# pafA (Pup--protein ligase) in Mycolicibacterium smegmatis

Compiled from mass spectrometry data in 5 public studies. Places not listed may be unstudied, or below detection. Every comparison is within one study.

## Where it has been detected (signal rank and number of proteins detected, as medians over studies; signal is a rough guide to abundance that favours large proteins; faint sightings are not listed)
cultured cells  no. 580 of 3600 (5 studies, 380 to 990)

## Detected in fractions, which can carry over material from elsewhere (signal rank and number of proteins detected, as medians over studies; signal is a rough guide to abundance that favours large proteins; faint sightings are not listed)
cultured cells, ribosomes  no. 360 of 3100 (1 study)

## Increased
heat shock 45 °C for 3 h vs 37 °C, wild type [Mycolicibacterium smegmatis MC2 155 cultures grown in 7H9 medium]: 1.5× (n=3)